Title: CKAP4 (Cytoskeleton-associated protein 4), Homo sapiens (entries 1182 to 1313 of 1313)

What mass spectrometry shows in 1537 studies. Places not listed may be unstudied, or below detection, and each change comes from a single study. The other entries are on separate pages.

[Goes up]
  human ReNcell neural stem cells differentiated into neurons | day 8 vs day 0 of neuronal induction, 3D culture | 1.4-fold (n=2)
  human ReNcell neural stem cells differentiated into neurons | day 18 vs day 0 of neuronal induction, 3D culture | 1.5-fold (n=2)
  human RPE1 cells arrested in G1 with palbociclib | palbociclib 6 days vs 2 days | 1.5-fold (n=3)
  human SH-SY5Y neuroblastoma cells | retinoic acid (7 days) vs vehicle | 1.6-fold (n=3)
  human SH-SY5Y neuroblastoma cells | differentiated vs undifferentiated, wild type | 1.5-fold (n=3)
  human SH-SY5Y neuroblastoma cells | FT671 vs DMSO, undifferentiated | 1.7-fold (n=3)
  human SH-SY5Y neuroblastoma cells | retinoic acid in 10% FBS for 6 days vs undifferentiated | 3.3-fold (n=3)
  human SH-SY5Y neuroblastoma cells | retinoic acid then retinoic acid plus TPA in 10% FBS for 6 days vs undifferentiated | 2.4-fold (n=3)
  skin biopsies of human volunteers and psoriasis patients | lesional vs normally looking skin of psoriasis patients | 3.4-fold (n=5)
  full-thickness skin biopsies from leg wounds of healthy older adults | 7 days after wounding vs 1 day after wounding | 1.5-fold (n=14)
  human SK-MEL-2 melanoma cells | CDS2 knockout vs control sgRNA | 1.8-fold (n=4)
  human pluripotent stem cells differentiating into cerebral organoids | 4 days vs 0 min of differentiation | 1.5-fold (n=4)
  human pluripotent stem cells differentiating into cerebral organoids | 8 days vs 0 min of differentiation | 1.7-fold (n=4)
  human SU-DHL-6 diffuse large B cell lymphoma cells | EZH2 inhibitor vs DMSO | 1.8-fold (n=4)
  human SU-DHL-6 diffuse large B cell lymphoma cells | DOT1L inhibitor plus EZH2 inhibitor vs DMSO | 1.9-fold (n=4)
  patient-derived SU-DIPGXIII diffuse midline glioma cells | FB23-2 (8 µM, 24 h) vs DMSO | 2.5-fold (n=3)
  PMA-differentiated human THP-1 macrophages | LPS + IFNγ (48 h) vs PBS control | 2.3-fold (n=4)
  human WI-38 fibroblast cells | aging vs control | 2.1-fold

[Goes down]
  human A549 lung carcinoma cells (lysate) | actinomycin D + nutlin-3a vs untreated | 1.7-fold (n=3)
  human A673 Ewing sarcoma cells | 3D culture vs 2D adherent culture, control shGFP cells | 1.3-fold (n=3)
  primary B cells isolated from human peripheral blood and cultured | EBV infection (2 days) vs uninfected | 1.8-fold (n=3)
  primary B cells isolated from human peripheral blood and cultured | EBV infection (4 days) vs uninfected | 2-fold (n=3)
  high-abundance-protein-depleted serum from adult humans | COVID-19 patients vs healthy controls | 1.5-fold (n=7)
  human BT-549 breast cancer cells vs human MCF-10A breast epithelial cells | BT-549 triple-negative breast cancer cells vs non-tumorigenic MCF-10A cells | 1.7-fold (n=9)
  human C3A hepatocellular carcinoma cells | 3D culture vs 2D culture | 1.5-fold (n=3)
  engineered cardiac microtissues from human embryonic stem cell-derived cardiomyocytes and fibroblasts | hESC-macrophage engraftment vs no macrophages, day 3 | 1.7-fold (n=7)
  primary chronic lymphocytic leukemia B cells from peripheral blood of patients, cultured ex vivo | 96 h after BCR stimulation vs before stimulation | 1.6-fold (n=6)
  adipocytes differentiated in culture from stromal vascular fraction cells of human subcutaneous adipose tissue | rosiglitazone vs solvent control | 1.7-fold (n=7)
  microdissected parenchymal regions of pancreas from pancreatic ductal adenocarcinoma patients | neoplastic parenchyma vs histologically healthy acinar parenchyma | 1.6-fold (n=9)
  human HCT116 colorectal cancer cells | BRG1 knockout after 8 months vs early time point | 1.5-fold (n=2)
  human HCT116 colorectal cancer cells | CSC-enriched spheroids in serum-free 3D culture vs adherent parental cells in serum-containing medium | 1.6-fold (n=3)
  human induced pluripotent stem cells 201B7 vs human dermal fibroblasts HDF1388 in culture | iPSC 201B7 vs parental dermal fibroblasts | 7.6-fold (n=3)
  human jejunal enteroids derived from adult stem cells | apical-out suspension culture vs Matrigel culture, both in differentiation medium for 6 days | 1.5-fold (n=4)
  immortalized human KM155C25 skeletal muscle satellite cells | differentiation day 3 (72 h) vs proliferating myoblasts (day -1) | 1.3-fold (n=3)
  immortalized human KM155C25 skeletal muscle satellite cells | differentiation day 4 (96 h) vs proliferating myoblasts (day -1) | 1.3-fold (n=3)
  formalin-fixed paraffin-embedded non-small cell lung cancer tissue | lung adenocarcinoma vs squamous cell carcinoma | 1.7-fold (n=14)
  laser-microdissected cells from FFPE lymph node tissue of a patient with composite lymphoma | classical Hodgkin lymphoma cells vs small lymphocytic lymphoma cells | 2.1-fold (n=4, technical repeats)
  human MCF7 breast cancer cells | long-term estrogen-deprived (LTED) cells in their own estrogen-free medium vs parental cells in normal medium | 1.5-fold (n=3)
  human MCF7 breast cancer cells | long-term estrogen deprivation vs parental regular medium | 1.6-fold (n=3)
  human MDA-MB-231 breast cancer cells vs human MCF-10A breast epithelial cells | MDA-MB-231 triple-negative breast cancer cells vs non-tumorigenic MCF-10A cells | 2-fold (n=9)
  WHO grade I meningioma tumour tissue from patients | formalin-fixed paraffin-embedded vs fresh frozen preservation | 2.4-fold (n=8)
  primary human monocyte-derived macrophages differentiated in vitro from blood CD14+ monocytes | M2a (M-CSF, then IL-4 and IL-13) vs M1 (GM-CSF, then LPS and IFN-γ) | 3.2-fold (n=4)
  primary human monocyte-derived macrophages differentiated in vitro from blood CD14+ monocytes | M2c (M-CSF, then IL-10) vs M1 (GM-CSF, then LPS and IFN-γ) | 3-fold (n=4)
  primary human myotubes differentiated in culture from skeletal muscle myoblasts in serum-free medium | day 10 vs day 1 of differentiation, without IGF1 | 1.6-fold (n=4)
  primary human myotubes differentiated in culture from skeletal muscle myoblasts in serum-free medium | day 10 vs day 1 of differentiation, with IGF1 | 1.5-fold (n=4)
  human RD embryonal rhabdomyosarcoma cells | STAU1 knockdown vs control | 1.7-fold (n=3)
  sonicate fluid from arthroplasty components removed at revision surgery from people | periprosthetic joint infection vs non-infectious arthroplasty failure | 1.8-fold (n=24)
  sputum of adults and adolescents | primary ciliary dyskinesia vs cystic fibrosis on elexacaftor/tezacaftor/ivacaftor therapy | 1.6-fold (n=29)
  chromatin fraction of human U2OS cells | H2O2 (60 min) vs untreated | 1.6-fold (n=4)
  human WERI-RB1 retinoblastoma cells | etoposide-resistant WERI-ETOR vs parental WERI-RB1 | 1.5-fold (n=5)

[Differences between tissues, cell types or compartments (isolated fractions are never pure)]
  Homo sapiens | embryonal carcinoma cells vs foreskin fibroblasts | 4.2-fold lower (n=3)
  Homo sapiens | primary adipocytes vs stromal vascular fraction | 3.6-fold lower (n=7)
  guanidine-HCl extracts of thoracic aortic aneurysm tissue from patients | anion exchange late peak vs early peak | 3-fold higher (n=3)
  Homo sapiens | blood outgrowth endothelial cells vs umbilical vein endothelial cells, both untreated | 2-fold higher (n=3)
  extracellular vesicles isolated by density gradient from postmortem brain tissue of individuals with Alzheimer's disease | density fraction 4 (endo-lysosomal-enriched EVs) vs fraction 1 (plasma membrane-enriched EVs) | 2.5-fold higher (n=8)
  extracellular vesicles isolated by density gradient from postmortem brain tissue of individuals with Alzheimer's disease | density fraction 7 (mitochondria-enriched EVs) vs fraction 4 (endo-lysosomal-enriched EVs) | 3.2-fold higher (n=8)
  extracellular vesicles isolated by density gradient from postmortem brain tissue of individuals with Alzheimer's disease | density fraction 8 vs fraction 1 | 5.6-fold higher (n=5)
  archival FFPE triple-negative breast cancer tissue, laser-microdissected cellular neighborhoods | immune-enriched vs tumor-enriched cellular neighborhood | 3-fold lower (n=4)
  Homo sapiens | cancer-associated fibroblasts vs cancer cell lines | 11-fold higher (n=3)
  Homo sapiens CD4+ T cells | nucleus vs cytosol, resting cells | 5.2-fold higher (n=3)
  Homo sapiens CD4+ T cells | membrane/organelle fraction vs cytosol, resting cells | 5.4-fold higher (n=3)
  cortical brain tissue of healthy adult humans | isolated cerebral vessels vs bulk cortical tissue | 3.6-fold higher (n=4)
  Homo sapiens cultured cells | nucleus vs cytoplasm in mock-infected cells | 3.1-fold higher (n=4)
  Homo sapiens | embryonic stem cells vs foreskin fibroblasts | 9.2-fold lower (n=3)
  laser-microdissected epithelial cells from human fallopian tube lesions and high-grade serous carcinoma | FOXJ1-positive vs FOXJ1-negative epithelium | 2-fold lower (n=25)
  Homo sapiens | fibroblasts vs embryonic stem cells | 4.2-fold higher (n=3)
  Homo sapiens | fibroblastic focus vs adjacent alveoli | 3.8-fold higher (n=6)
  laser-capture microdissected formalin-fixed lung tissue from humans | fibroblastic foci vs IPF alveoli | 2.4-fold higher (n=12)
  Homo sapiens | fibroblasts vs iPSCs | 5.6-fold higher (n=3)
  Homo sapiens | foreskin fibroblasts vs H9 embryonic stem cells | 3.7-fold higher (n=3)
  Homo sapiens | foreskin fibroblasts vs HS980 embryonic stem cells | 4.4-fold higher (n=3)
  Homo sapiens | tumor cell regions vs cancer-associated fibroblast regions | 1.6-fold lower (n=3)
  Homo sapiens HBMEC/ciB cells | plasma membrane vs crude membrane in HBMEC/ciB cells | 1.8-fold lower (n=3)
  Homo sapiens hCMEC/D3 cells | plasma membrane vs crude membrane in hCMEC/D3 cells | 1.8-fold lower (n=3)
  Homo sapiens | immortalized HCMEC/D3 cells vs primary HBMVEC | 3.9-fold lower (n=3)
  Homo sapiens | HCT116 vs HCT15 cells, both with BSA vehicle | 1.7-fold lower (n=6)
  Homo sapiens HEK293 cells | cytosol vs whole cell lysate | 8.3-fold lower (n=3)
  human HEK293T cells expressing cleavable epitope-tagged REEP5 | microsomes vs cell lysate | 2.6-fold higher (n=3)
  human HEK293T cells expressing cleavable epitope-tagged SEC61b | microsomes vs cell lysate | 2.3-fold higher (n=3)
  Homo sapiens | hepatic stellate cells vs hepatocytes | 4.3-fold higher (n=3)
  Homo sapiens | HepG2 cells vs PH5CH hepatocytes | 2.5-fold higher (n=3)
  Homo sapiens | HT-29 cells vs iPSCs | 2.3-fold lower (n=3)
  Homo sapiens | Huh-7 Lunet hepatoma cells vs HEK293 cells | 3.7-fold higher (n=4)
  Homo sapiens | HUVECs vs iPSCs | 6-fold higher (n=3)
  Homo sapiens iPSC-derived cortical neurons | neurites vs somata, wild-type ZNF804A | 2.3-fold lower (n=5)
  Homo sapiens | KURAMOCHI vs OVSAHO cells | 3.1-fold higher (n=6)
  Homo sapiens | KURAMOCHI vs NIHOVCAR3 cells | 3.3-fold higher (n=6)
  Homo sapiens | KURAMOCHI vs CAOV3 cells | 2.9-fold higher (n=6)
  extracellular vesicles from human MDA-MB-231 breast cancer cells | MoVes vs small EVs | 36-fold higher (n=3)
  Homo sapiens | monocytes vs CD8+ T cells | 7-fold higher (n=4)
  Homo sapiens | islets vs exocrine tissue, non-pregnant | 1.9-fold lower (n=6)
  Homo sapiens | stroma vs tumor epithelium | 2.1-fold higher (n=15)
  Homo sapiens | PC3 vs 22RV1 cells, both vehicle controls in full medium | 1.7-fold higher (n=2)
  Homo sapiens cell surface | RS4;11 B-ALL cells vs EBV B lymphoblastoid cells | quantified only in RS4;11 (n=3)
  Homo sapiens | SCC-25 cells vs HSC-6 cells | 6.7-fold higher (n=3)
  Homo sapiens | skull vs pelvis | 1.6-fold higher (n=15)
  Homo sapiens | tumor cell compartment vs stroma compartment, primary tumor | 2.7-fold higher (n=12)
  Homo sapiens | fibroblast-like synoviocytes vs mesenchymal stromal cells | 1.7-fold lower (n=5)
  Homo sapiens trophectoderm stem cells | extruded nanovesicles vs whole cell lysate | 2.3-fold higher (n=5)
  Homo sapiens trophectoderm stem cells | extracellular vesicles vs whole cell lysate | 2.7-fold lower (n=6)
  Homo sapiens | visceral vs subcutaneous adipose tissue | 1.5-fold higher (n=32)
  Homo sapiens | whole adipose tissue vs stromal vascular fraction | 1.9-fold lower (n=7)

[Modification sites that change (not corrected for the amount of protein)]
  S17 phosphorylation (Q07065): human BE(2)-C MYCN-amplified neuroblastoma cells | vincristine vs untreated | 2.7-fold higher (n=3)
  S17 phosphorylation (Q07065): human BL-2 Burkitt lymphoma cells | 30 min anti-IgM stimulation vs unstimulated, both with DMSO solvent | 2-fold lower (n=2)
  S17 phosphorylation (Q07065): human MIA PaCa-2 pancreatic cancer cells | MRTX1257 (24 h) vs DMSO | 2.2-fold lower (n=4)
  S17 phosphorylation (Q07065): human PANC-1 pancreatic carcinoma cells | vvDD-IL2 vaccinia virus infection vs mock | 1.7-fold lower (n=4)
  S17 phosphorylation (Q07065): human pancreatic ductal adenocarcinoma cells | copanlisib (24 h) vs vehicle control (24 h) | 2.5-fold lower (n=3)
  S17 phosphorylation (Q07065): human pancreatic ductal adenocarcinoma cells | copanlisib plus subasumstat (24 h) vs vehicle control (24 h) | 2.4-fold lower (n=3)
  S17 phosphorylation (Q07065): human retinal pigment epithelial cells | USP7 inhibitor (2 h) vs untreated | 1.3-fold lower (n=3)
  S17 phosphorylation (Q07065): human retinal pigment epithelial cells | okadaic acid vs untreated | 1.5-fold lower (n=3)
  S17 phosphorylation (Q07065): human RPE1 epithelial cells | DYRK1B-SFB overexpression (doxycycline, 36 h) vs DYRK1B control line | 1.8-fold lower (n=2)
  S17 phosphorylation (Q07065): human RPE-1 retinal pigment epithelial cells | DYRK1A(WT)-SFB overexpression vs parental | 1.7-fold lower (n=4)
  S17 phosphorylation (Q07065): human RPE-1 retinal pigment epithelial cells | kinase-dead DYRK1A(K188R)-SFB vs wild-type DYRK1A-SFB overexpression | 2.1-fold higher (n=4)
  S17 phosphorylation (Q07065): human SW837 colorectal cancer cells | MRTX1257 (72 h) vs DMSO | 1.4-fold lower (n=4)
  S19 phosphorylation (Q07065): human PANC-1 pancreatic carcinoma cells | vvDD-IL2 vaccinia virus infection vs mock | 1.5-fold higher (n=4)
  S232 phosphorylation (Q07065): human HaCaT cells | 10% serum (10 min) vs untreated | 8.8-fold lower (n=4)
  S26 phosphorylation (Q07065): human BL-2 Burkitt lymphoma cells | 30 min anti-IgM stimulation vs unstimulated, both with DMSO solvent | 1.4-fold lower (n=2)
  S26 phosphorylation (Q07065): human foreskin fibroblast HFF-1 cells | monkeypox virus infection (24 h) vs mock | 3.9-fold higher (n=5)
  S26 phosphorylation (Q07065): human liver cancer cells | PIM3 overexpression vs control | 5.7-fold higher (n=3)
  S26 phosphorylation (Q07065): human ML-1 cells | 10% serum (10 min) vs untreated | 24-fold higher (n=4)
  S26 phosphorylation (Q07065): human PANC-1 pancreatic carcinoma cells | vvDD-IL2 vaccinia virus infection vs mock | 1.5-fold higher (n=4)
  S26 phosphorylation (Q07065): human retinal pigment epithelial cells | USP7 inhibitor (2 h) vs untreated | 1.6-fold lower (n=3)
  S26 phosphorylation (Q07065): human retinal pigment epithelial cells | okadaic acid vs untreated | 1.7-fold higher (n=3)
  S26 phosphorylation (Q07065): human RPE-1 retinal pigment epithelial cells | DYRK1A(WT)-SFB overexpression vs parental | 2-fold higher (n=4)
  S26 phosphorylation (Q07065): human RPE-1 retinal pigment epithelial cells | kinase-dead DYRK1A(K188R)-SFB vs wild-type DYRK1A-SFB overexpression | 1.8-fold lower (n=4)
  S26 phosphorylation (Q07065): human U251 glioblastoma cells | 10 µM L41 (72 h) vs untreated | 1.9-fold lower (n=4)
  S460 phosphorylation (Q07065): human RPE-1 retinal pigment epithelial cells | DYRK1A(WT)-SFB overexpression vs parental | 2.2-fold higher (n=4)
  S461 phosphorylation (Q07065): human cardiac myocytes (HCM) in culture | 10% serum (10 min) vs untreated | 190-fold higher (n=4)
  S461 phosphorylation (Q07065): human RPE1 epithelial cells | DYRK1B-SFB overexpression (doxycycline, 36 h) vs DYRK1B control line | 1.8-fold higher (n=2)
  S461 phosphorylation (Q07065): human RPE-1 retinal pigment epithelial cells | DYRK1A(WT)-SFB overexpression vs parental | 2-fold higher (n=4)
  S534 and/or S535 phosphorylation (Q07065): human retinal pigment epithelial cells | okadaic acid vs untreated | 1.4-fold lower (n=3)
  S83 phosphorylation (Q07065): human PANC-1 pancreatic carcinoma cells | vvDD-IL2 vaccinia virus infection vs mock | 1.7-fold higher (n=4)